## Polar metabolites and lysophospholipids in cardiac blood plasma of high-fat-fed 129S6 mice

129S6 mice are closely related to 129S1 mice and are likewise resistant to diet-induced obesity and diabetes. Because they come from a different vendor, they carry a different gut microbiota. Males were fed a 60%-fat diet for 12 weeks, fasted for 2 hours and anaesthetized, and plasma from cardiac-puncture blood was profiled by hydrophilic-interaction LC-MS in positive ion mode.

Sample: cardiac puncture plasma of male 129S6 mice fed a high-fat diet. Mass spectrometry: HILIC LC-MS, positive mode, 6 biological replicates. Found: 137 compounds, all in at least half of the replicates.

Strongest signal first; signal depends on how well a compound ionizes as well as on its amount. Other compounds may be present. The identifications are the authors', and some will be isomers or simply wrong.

1. Leucine
2. Histidine
3. Isoleucine
4. Valine
5. Phenylalanine
6. Tryptophan
7. LPC 16:0
8. Dimethylarginine
9. LPC 18:0
10. Tyrosine
11. LPC 18:2
12. SDMA
13. Betaine
14. Carnitine
15. CAR 2:0
16. LPC 18:1
17. Phosphocholine
18. DMGV
19. LPC 18:3
20. Creatine
21. Taurine
22. Glutamine
23. Choline
24. LPC 20:3
25. PE 38:6
26. PC 34:3
27. PE 38:4
28. Lysine
29. Proline
30. PE P-38:6 or PE O-38:7
31. PE 36:2
32. Nicotinamide
33. PE P-38:4 or PE O-38:5
34. Arginine
35. PE P-40:6 or PE O-40:7
36. PC O-36:5 or PC P-36:4
37. PC P-38:6 or PC O-38:7
38. Creatinine
39. Glycerophosphocholine
40. PE P-38:5 or PE O-38:6
41. Aminoisobutyric acid
42. PE 40:6
43. PE P-36:4 or PE O-36:5
44. LPE 20:0
45. PE 36:4
46. LPC 16:1
47. LPE 18:0
48. PE 34:2
49. LPE 16:0
50. LPE 18:2
51. N6,N6,N6-Trimethyllysine
52. Methionine
53. Pantothenic acid
54. Dimethylglycine
55. Ureidopropionic acid
56. GABA
57. 3-Dehydroxycarnitine
58. Cytosine
59. PC P-34:2 or PC O-34:3
60. PC P-38:5 or PC O-38:6
61. PC 32:2
62. Thiamine
63. Alanine
64. CAR 16:0
65. Pipecolic acid
66. CAR 4:0;O
67. Citrulline
68. LPC 24:0
69. CAR 4:0
70. PE P-36:2 or PE O-36:3
71. LPC O-18:1
72. PE P-34:2 or PE O-34:3
73. LPC 20:1
74. CAR 3:0
75. LPE 18:1
76. PE P-34:1 or PE O-34:2
77. PC 30:0
78. Deoxycytidine
79. Threonine
80. Ornithine
81. CAR 18:1
82. 1-Methylnicotinamide
83. CAR 5:0
84. N1-Acetylspermidine
85. 7-Methylguanine
86. Cer 18:1;O2/16:0
87. Asparagine
88. CAR 14:0
89. CAR DC3:0(2Me)
90. N-Monomethylarginine
91. CAR 18:2
92. Kynurenic acid
93. Hydroxyproline
94. CAR 18:0
95. N6,N6-Dimethyllysine
96. 1-Methylhistamine
97. 5-Methylcytidine
98. Methionine sulfoxide
99. 1-Methylguanosine
100. Serine
101. Acisoga
102. Anserine
103. N6-Acetyllysine
104. N6-Methyllysine
105. LPC O-16:1
106. Glycine
107. Glutamic acid
108. N-Acetylgalactosamine
109. N-Acetylleucine
110. PE 34:0
111. Linoleoyl ethanolamide
112. Methylimidazoleacetic acid
113. Trimethylamine N-oxide
114. CAR 18:1;O
115. N-Acetylarginine
116. N-Lauroylglycine
117. Imidazolepropionic acid
118. Imidazoleacetic acid
119. Adenosine
120. Histamine
121. Myristoleic acid
122. Trigonelline
123. Prolylglycine
124. CAR 16:0;O
125. Ala-Ala
126. CAR DC3:0
127. 4-Acetamidobutanoic acid
128. Sphinganine
129. Proline betaine
130. Putrescine
131. Cyclohexylamine
132. N-Methylproline
133. N-Acetylputrescine
134. Anthranilic acid
135. Ectoine
136. Hypotaurine
137. Acetylcholine

Leucine tops the list, with histidine, isoleucine, valine, phenylalanine and tryptophan close behind. Dimethylarginine and SDMA are also prominent. Signal intensity depends on how each compound ionizes, so the order is not a concentration ranking.